# Homo sapiens PARD6G – Partitioning defective 6 homolog gamma [Q9BYG4]

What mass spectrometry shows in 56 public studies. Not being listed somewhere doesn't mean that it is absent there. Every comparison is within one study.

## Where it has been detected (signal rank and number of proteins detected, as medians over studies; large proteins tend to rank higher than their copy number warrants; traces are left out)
anterior lens capsule: #2200 of 5500 (1 study)
iPSC-derived cardiomyocytes: #3000 of 8800 (2 studies, 2500 to 3600)
epidermis: #1700 of 2600 (1 study)
oral squamous cell carcinoma: #2200 of 4600 (1 study)
skin organoid epidermis: #2900 of 7100 (1 study)
K029A cells: #3000 of 6600 (1 study)
MelJuso cells: #2300 of 3400 (1 study)
Ishikawa cells: #3300 of 6800 (1 study)
craniopharyngioma: #2900 of 5300 (1 study)
skin tumor: #3400 of 6500 (1 study)
skin: #2700 of 4300 (2 studies, 1900 to 3600)
A2780 cells: #3600 of 7300 (1 study)
urothelial cells (Homo sapiens with BK polyomavirus): #3800 of 7500 (1 study)
urothelial cells: #3900 of 7500 (1 study)
U2OS cells: #4300 of 8800 (2 studies, 4000 to 4600)
HEK293 cells: #4200 of 8200 (6 studies, 2600 to 7400)
iPSC-derived neurons: #4300 of 8200 (2 studies, 3700 to 5000)
HEK293T cells: #4400 of 8600 (2 studies, 4300 to 4600)
N/TERT-1 keratinocytes: #4000 of 6900 (1 study)
esophagus: #3800 of 6000 (1 study)
induced pluripotent stem cells: #4600 of 8000 (3 studies, 3000 to 6100)
organotypic epidermis: #4300 of 6700 (1 study)
induced neurons: #5000 of 8100 (2 studies, 3200 to 6800)
renal proximal tubular epithelial cells: #4900 of 7500 (1 study)
Merkel cell carcinoma xenograft tumor (Homo sapiens with Mus musculus): #5800 of 11000 (1 study)
renal proximal tubular epithelial cells (Homo sapiens with BK polyomavirus): #4900 of 7500 (1 study)
lentoid bodies: #5400 of 8700 (1 study)
Mast97 cells: #5500 of 8700 (1 study)
KCNR cells: #5500 of 8700 (1 study)
head and neck squamous cell carcinoma tumor: #5800 of 9200 (1 study)
MDA-MB-468 cells: #6400 of 11000 (1 study)
MAST109 cells: #5800 of 8700 (1 study)
SH-SY5Y cells: #6100 of 9400 (4 studies, 4000 to 6200)
SK-MEL-28 cells: #7400 of 11000 (1 study)

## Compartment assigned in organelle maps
plasma membrane: U2OS cells

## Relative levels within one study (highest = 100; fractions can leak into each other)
kidney cancer cell lines 100, biliary tract cancer cell lines 98, endometrium cancer cell lines 95, soft tissue cancer cell lines 90, down to haematopoietic and lymphoid cancer cell lines 28
HCC1187 cells 100, HCC1569 cells 38, BT-549 cells 37, LCC2 cells 30, down to HCC70 cells 21
HAL-01 cells 100, 697 cells 79, PF-382 cells 72, ALL-PO cells 67, down to HPB-ALL cells 5

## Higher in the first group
embryoid bodies differentiated from human hi12 iPSCs vs human hi12 induced pluripotent stem cells; embryoid bodies vs iPSCs: 1.7x (n=3)
NP-40-insoluble fraction of human IMR90 lung fibroblasts; replicative senescent vs proliferative: 1.5x (n=4)
NP-40-insoluble fraction of human IMR90 lung fibroblasts; replicative senescent vs proliferative, both ATP-supplemented: 1.8x (n=4)
total lysate of human IMR90 lung fibroblasts; replicative senescent vs proliferative: 1.8x (n=4)
proliferative early-passage human IMR90 lung fibroblasts; hydrogen peroxide (2 h, lysed 24 h later) vs untreated: 1.5x (n=3)
human IMR90 lung fibroblasts; replicative senescent vs proliferative cells: 1.7x (n=4)
human induced pluripotent stem cells 201B7 vs human dermal fibroblasts HDF1388 in culture; iPSC 201B7 vs parental dermal fibroblasts: quantified only in iPSC (n=3)
human induced pluripotent stem cells differentiated into keratinocytes in culture; passage 0 vs day 17 of differentiation: 2.9x (n=5)
human KOLF2.1J iPSCs differentiated into neurons in culture; day 10 of neuronal differentiation vs undifferentiated iPSCs: 1.7x (n=5)
human KOLF2.1J iPSCs differentiated into neurons in culture; day 14 of neuronal differentiation vs undifferentiated iPSCs: 1.6x (n=5)
human LUHMES cells differentiated towards neurons in culture; day 15 of differentiation vs day 0, wild type: 2x (n=3)
early-stage non-small cell lung cancer tumours; squamous cell carcinoma vs adenocarcinoma: 1.9x (n=32)
human U2OS osteosarcoma cells; Nutlin-3a (24 h) vs DMSO, in parental cells: 2.6x (n=10)
human U2OS osteosarcoma cells; Nutlin-3a (24 h) vs DMSO, in RFX7 knock-out cells: 2.4x (n=10)

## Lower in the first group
embryoid bodies differentiated from human HS980 embryonic stem cells vs human HS980 embryonic stem cells; embryoid body differentiation vs undifferentiated stem cells: 1.6x (n=3)
human HepG2 hepatoma cells; diclofenac vs DMSO vehicle: 4x (n=3)
H9 human embryonic stem cells differentiating into induced neurons by NGN2 induction; day 2 vs day 0 of neuronal differentiation: 1.4x (n=2)
H9 human embryonic stem cells differentiating into induced neurons by NGN2 induction; day 4 vs day 0 of neuronal differentiation: 1.7x (n=2)
H9 human embryonic stem cells differentiating into induced neurons by NGN2 induction; day 6 vs day 0 of neuronal differentiation: 2.2x (n=2)
H9 human embryonic stem cells differentiating into induced neurons by NGN2 induction; day 8 vs day 0 of neuronal differentiation: 2.5x (n=2); this study has 2 more such comparisons
human Ff-I01 iPSCs differentiated into hepatocyte-like cells in 2D culture; day 21 of differentiation vs day 0 iPSCs: 1.8x (n=3)
human K029A melanoma cells; chronic BRAF-inhibitor resistant vs parental, both DMSO-treated: 2.2x (n=3)
human VL-17A cells (HepG2 derivative overexpressing alcohol dehydrogenase and CYP2E1); 100 mM ethanol for 48 h vs untreated: 1.7x (n=5)

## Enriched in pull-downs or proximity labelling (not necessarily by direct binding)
streptavidin pull-downs from human Flp-In T-REx HEK293 cells expressing BirA* fusion proteins, treated with tetracycline and biotin; EPHB6-BirA*-FLAG pull-down vs YFP-BirA*-FLAG control: quantified only in EPHB6 bait (n=3)
streptavidin pull-downs from human HEK293 T-REx cells expressing BirA*-FLAG fusions, induced with tetracycline and treated with biotin; EPHA2-BirA*-FLAG BioID vs YFP-BirA*-FLAG control: quantified only in EPHA2 BioID (n=3)

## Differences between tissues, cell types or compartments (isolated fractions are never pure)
Homo sapiens A549 cells; late vs early endosomes, infected without amphotericin B: 1.9x lower (n=3)

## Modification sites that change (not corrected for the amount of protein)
S110 phosphorylation (Q9BYG4): human 5637 bladder cancer cells; hypoxia and glucose deprivation vs normoxia and glucose-replete: 2.3x lower (n=3)
S359 phosphorylation (Q9BYG4): human HaCaT cells; 10% serum (10 min) vs untreated: 3.9x lower (n=4)